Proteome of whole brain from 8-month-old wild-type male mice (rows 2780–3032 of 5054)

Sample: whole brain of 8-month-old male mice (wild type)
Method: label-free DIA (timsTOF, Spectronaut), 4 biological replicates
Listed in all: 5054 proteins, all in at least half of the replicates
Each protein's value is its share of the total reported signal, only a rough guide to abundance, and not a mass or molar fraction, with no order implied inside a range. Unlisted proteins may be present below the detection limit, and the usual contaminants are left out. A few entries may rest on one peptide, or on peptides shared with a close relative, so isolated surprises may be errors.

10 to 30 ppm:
symbol,protein_name
Aamdc,Mth938 domain-containing protein
Abca2,ATP-binding cassette sub-family A member 2
Abcb9,ABC-type oligopeptide transporter ABCB9
Abcf1,ATP-binding cassette sub-family F member 1
Abhd17a,Alpha/beta hydrolase domain-containing protein 17A
Abraxas2,BRISC complex subunit Abraxas 2
Acap2,"Arf-GAP with coiled-coil, ANK repeat and PH domain-containing protein 2"
Ace,Angiotensin-converting enzyme
Acsl4,Long-chain-fatty-acid--CoA ligase 4
Adcy1,Adenylate cyclase type 1
Adgrb3,Adhesion G protein-coupled receptor B3
Adissp,Adipose-secreted signaling protein
Ahnak2,AHNAK nucleoprotein 2
Ahsg,Alpha-2-HS-glycoprotein
Aifm3,Apoptosis-inducing factor 3
Akap10,"A-kinase anchor protein 10, mitochondrial"
Als2,Alsin
Ampd3,AMP deaminase 3
Ap3m1,AP-3 complex subunit mu-1
Aqp4,Aquaporin-4
Atat1,Alpha-tubulin N-acetyltransferase 1
Atg4b,Cysteine protease ATG4B
Atg9a,Autophagy-related protein 9A
Atl3,Atlastin-3
Atp13a1,Endoplasmic reticulum transmembrane helix translocase
Bcap31,B-cell receptor-associated protein 31
Bcat2,"Branched-chain-amino-acid aminotransferase, mitochondrial"
Bltp3b,Bridge-like lipid transfer protein family member 3B
Brox,BRO1 domain-containing protein BROX
Cacna1b,Voltage-dependent N-type calcium channel subunit alpha-1B
Calcoco1,Calcium-binding and coiled-coil domain-containing protein 1
Cbr4,3-oxoacyl-[acyl-carrier-protein] reductase
Ccdc47,PAT complex subunit CCDC47
Ccny,Cyclin-Y
Cd82,CD82 antigen
Chkb,Choline/ethanolamine kinase
Chmp2a,Charged multivesicular body protein 2a
Clpx,"ATP-dependent clpX-like chaperone, mitochondrial"
Cmbl,Carboxymethylenebutenolidase homolog
Col1a1,Collagen alpha-1(I) chain
Commd3,COMM domain-containing protein 3
Comtd1,Catechol O-methyltransferase domain-containing protein 1
Cope,Coatomer subunit epsilon
Copz1,Coatomer subunit zeta-1
Cp,Ceruloplasmin
Cpeb3,Cytoplasmic polyadenylation element-binding protein 3
Cpne2,Copine-2
Cpt1c,Palmitoyl thioesterase CPT1C
Crtac1,Cartilage acidic protein 1
Cryzl1,Quinone oxidoreductase-like protein 1
Cryzl2,Quinone oxidoreductase-like protein 2
Csk,Tyrosine-protein kinase CSK
Ctps2,CTP synthase 2
Dctn6,Dynactin subunit 6
Dek,Protein DEK
Dnajc3,DnaJ homolog subfamily C member 3
Doc2a,Double C2-like domain-containing protein alpha
Drg1,Developmentally-regulated GTP-binding protein 1
Dtd1,D-aminoacyl-tRNA deacylase 1
Eif2a,Eukaryotic translation initiation factor 2A
Eif2b5,Translation initiation factor eIF2B subunit epsilon
Emb,Embigin
Emd,Emerin
Enoph1,Enolase-phosphatase E1
Ephb3,Ephrin type-B receptor 3
Ero1a,ERO1-like protein alpha
Esyt2,Extended synaptotagmin-2
Evi5l,Ecotropic viral integration site 5-like
Evl,Ena/VASP-like protein
F8a1,40-kDa huntingtin-associated protein
Faf1,FAS-associated factor 1
Fam171a2,Protein FAM171A2
Fam210a,Protein FAM210A
Fam81a,Protein FAM81A
Fbxl15,F-box/LRR-repeat protein 15
Fdx2,"Ferredoxin-2, mitochondrial"
Fibp,Acidic fibroblast growth factor intracellular-binding protein
Fn3k,Fructosamine-3-kinase
Folh1,Glutamate carboxypeptidase 2
Gamt,Guanidinoacetate N-methyltransferase
Gcdh,"Glutaryl-CoA dehydrogenase, mitochondrial"
Gde1,Glycerophosphodiester phosphodiesterase 1
Gga3,ADP-ribosylation factor-binding protein GGA3
Gipc1,PDZ domain-containing protein GIPC1
Gmpr2,GMP reductase 2
Gprin3,G protein-regulated inducer of neurite outgrowth 3
Grcc10,Protein C10
Gsdme,Gasdermin-E
Hcn4,Potassium/sodium hyperpolarization-activated cyclic nucleotide-gated channel 4
Hdac2,Histone deacetylase 2
Hddc2,5'-deoxynucleotidase HDDC2
Hebp1,Heme-binding protein 1
Herc4,Probable E3 ubiquitin-protein ligase HERC4
Hspa12b,Heat shock 70 kDa protein 12B
Idi1,Isopentenyl-diphosphate Delta-isomerase 1
Ik,Protein Red
Iqgap1,Ras GTPase-activating-like protein IQGAP1
Iqgap2,Ras GTPase-activating-like protein IQGAP2
Ist1,IST1 homolog
Jcad,Junctional cadherin 5-associated protein
Kcnd2,A-type voltage-gated potassium channel KCND2
Kif5a,Kinesin heavy chain isoform 5A
Kpna6,Importin subunit alpha-7
Kyat1,Kynurenine--oxoglutarate transaminase 1
Lman1,Protein ERGIC-53
Lrsam1,E3 ubiquitin-protein ligase LRSAM1
Lsm7,U6 snRNA-associated Sm-like protein LSm7
Luc7l,Putative RNA-binding protein Luc7-like 1
Lyrm4,LYR motif-containing protein 4
Lzic,Protein LZIC
Map2k7,Dual specificity mitogen-activated protein kinase kinase 7
Mapk9,Mitogen-activated protein kinase 9
Mast1,Microtubule-associated serine/threonine-protein kinase 1
Mcat,"Malonyl-CoA-acyl carrier protein transacylase, mitochondrial"
Mcts1,Malignant T-cell-amplified sequence 1
Mef2d,Myocyte-specific enhancer factor 2D
Miga2,Mitoguardin 2
Mipep,Mitochondrial intermediate peptidase
Mpc1,Mitochondrial pyruvate carrier 1
Mri1,Methylthioribose-1-phosphate isomerase
Mrpl37,Large ribosomal subunit protein mL37
Mrps22,Small ribosomal subunit protein mS22
Mrps23,Small ribosomal subunit protein mS23
Mrps27,Small ribosomal subunit protein mS27
Mrps28,Small ribosomal subunit protein bS1m
Mrrf,"Ribosome-recycling factor, mitochondrial"
Mrtfb,Myocardin-related transcription factor B
Msrb2,"Methionine-R-sulfoxide reductase B2, mitochondrial"
Mtfr1l,Mitochondrial fission regulator 1-like
Mtmr7,Phosphatidylinositol-3-phosphate phosphatase MTMR7
Nbas,Neuroblastoma-amplified sequence
Nck1,SH2/SH3 adapter protein Nck1
Nde1,Nuclear distribution protein nudE homolog 1
Ndufa3,NADH dehydrogenase [ubiquinone] 1 alpha subcomplex subunit 3
Ndufaf5,"Arginine-hydroxylase NDUFAF5, mitochondrial"
Nectin1,Nectin-1
Nenf,Neudesin
Nkiras1,NF-kappa-B inhibitor-interacting Ras-like protein 1
Nqo1,NAD(P)H dehydrogenase [quinone] 1
Nrbp2,Nuclear receptor-binding protein 2
Nrip2,Nuclear receptor-interacting protein 2
Nrn1,Neuritin
Nt5m,"5'(3')-deoxyribonucleotidase, mitochondrial"
Ntrk3,NT-3 growth factor receptor
Nudt10/Nudt11,Diphosphoinositol polyphosphate phosphohydrolase 3-alpha
Nudt9,"ADP-ribose pyrophosphatase, mitochondrial"
Nup205,Nucleoporin 205
Nup98,Nuclear pore complex protein Nup98-Nup96
Opalin,Opalin
Osbp2,Oxysterol-binding protein 2
Ostf1,Osteoclast-stimulating factor 1
Oxsm,"3-oxoacyl-[acyl-carrier-protein] synthase, mitochondrial"
Pacs2,Phosphofurin acidic cluster sorting protein 2
Papss1,Bifunctional 3'-phosphoadenosine 5'-phosphosulfate synthase 1
Pars2,"Probable proline--tRNA ligase, mitochondrial"
Pbdc1,Protein PBDC1
Pcbd1,Pterin-4-alpha-carbinolamine dehydratase
Pcdhgc5,Pcdhgc5 protein
Pgam5,"Serine/threonine-protein phosphatase PGAM5, mitochondrial"
Phka1,"Phosphorylase b kinase regulatory subunit alpha, skeletal muscle isoform"
Phospho1,Phosphoethanolamine/phosphocholine phosphatase
Pick1,PRKCA-binding protein
Pigs,GPI-anchor transamidase component PIGS
Plekha5,"Pleckstrin homology domain-containing, family A member 5"
Plppr2,Phospholipid phosphatase-related protein type 2
Plxnd1,Plexin-D1
Pmch,Pro-MCH
Pomgnt2,"Protein O-linked-mannose beta-1,4-N-acetylglucosaminyltransferase 2"
Ppip5k1,Inositol hexakisphosphate and diphosphoinositol-pentakisphosphate kinase 1
Ppox,Protoporphyrinogen oxidase
Ppp1r12c,Protein phosphatase 1 regulatory subunit 12C
Ppp1r2,Protein phosphatase inhibitor 2
Ppp6c,Serine/threonine-protein phosphatase 6 catalytic subunit
Prkra,Interferon-inducible double-stranded RNA-dependent protein kinase activator A
Prpf4,U4/U6 small nuclear ribonucleoprotein Prp4
Prune2,Protein prune homolog 2
Ptgr3,Prostaglandin reductase-3
Ptprf,Receptor-type tyrosine-protein phosphatase F
Ptrhd1,Putative peptidyl-tRNA hydrolase PTRHD1
Ralbp1,RalA-binding protein 1
Ranbp9,Ran-binding protein 9
Rap2c,Ras-related protein Rap-2c
Rasa1,RAS p21 protein activator 1
Rbp1,Retinol-binding protein 1
Rbsn,Rabenosyn-5
Reps1,RalBP1-associated Eps domain-containing protein 1
Rftn2,Raftlin-2
Rgs20,Regulator of G-protein signaling 20
Rin1,Ras and Rab interactor 1
Rnf126,E3 ubiquitin-protein ligase RNF126
Rps17,Small ribosomal subunit protein eS17
Rps6ka1,Ribosomal protein S6 kinase alpha-1
Rragc,Ras-related GTP-binding protein C
Rwdd1,RWD domain-containing protein 1
Scfd2,Sec1 family domain-containing protein 2
Scly,Selenocysteine lyase
Scyl2,SCY1-like protein 2
Sdc3,Syndecan-3
Sdhc,"Succinate dehydrogenase cytochrome b560 subunit, mitochondrial"
Sel1l,Protein sel-1 homolog 1
Sephs1,"Selenide, water dikinase 1"
Serpina1d,Alpha-1-antitrypsin 1-4
Serpini1,Neuroserpin
Sestd1,SEC14 domain and spectrin repeat-containing protein 1
Sez6l,Seizure 6-like protein
Sh2b1,SH2B adapter protein 1
Slc16a1,Monocarboxylate transporter 1
Slc25a51,Mitochondrial nicotinamide adenine dinucleotide transporter SLC25A51
Slc9a6,Sodium/hydrogen exchanger 6
Smc3,Structural maintenance of chromosomes protein 3
Smu1,WD40 repeat-containing protein SMU1
Snrnp40,U5 small nuclear ribonucleoprotein 40 kDa protein
Snrpd3,Small nuclear ribonucleoprotein Sm D3
Sorcs2,VPS10 domain-containing receptor SorCS2
Sphk2,Sphingosine kinase 2
Sqor,"Sulfide:quinone oxidoreductase, mitochondrial"
Srp72,Signal recognition particle subunit SRP72
Srsf10,Serine/arginine-rich splicing factor 10
Srsf5,Serine/arginine-rich splicing factor 5
Ssrp1,FACT complex subunit SSRP1
Stard10,START domain-containing protein 10
Strip1,Striatin-interacting protein 1
Stum,Protein stum homolog
Stx4,Syntaxin-4
Syap1,Synapse-associated protein 1
Tab3,TGF-beta-activated kinase 1 and MAP3K7-binding protein 3
Taco1,Translational activator of cytochrome c oxidase 1
Tamm41,"Phosphatidate cytidylyltransferase, mitochondrial"
Tango2,Transport and Golgi organization 2 homolog
Tcp11l1,T-complex protein 11-like protein 1
Thsd7a,Thrombospondin type-1 domain-containing protein 7A
Thumpd1,THUMP domain-containing protein 1
Tiam1,Rho guanine nucleotide exchange factor TIAM1
Tkfc,Triokinase/FMN cyclase
Tm9sf2,Transmembrane 9 superfamily member 2
Tmsb4x,Thymosin beta-4
Tomm22,Mitochondrial import receptor subunit TOM22 homolog
Trappc11,Trafficking protein particle complex subunit 11
Trappc5,Trafficking protein particle complex subunit 5
Trpv2,Transient receptor potential cation channel subfamily V member 2
Tsc1,Hamartin
Tsnax,Translin-associated protein X
Ttyh3,Protein tweety homolog 3
Ubfd1,Ubiquitin domain-containing protein UBFD1
Ubr3,E3 ubiquitin-protein ligase UBR3
Ubtf,Nucleolar transcription factor 1
Uqcc2,Ubiquinol-cytochrome c reductase complex assembly factor 2
Uros,Uroporphyrinogen-III synthase
Usp46,Ubiquitin carboxyl-terminal hydrolase 46
Vps28,Vacuolar protein sorting-associated protein 28 homolog
Wdr26,WD repeat-containing protein 26
Xpo5,Exportin-5
Zer1,Protein zer-1 homolog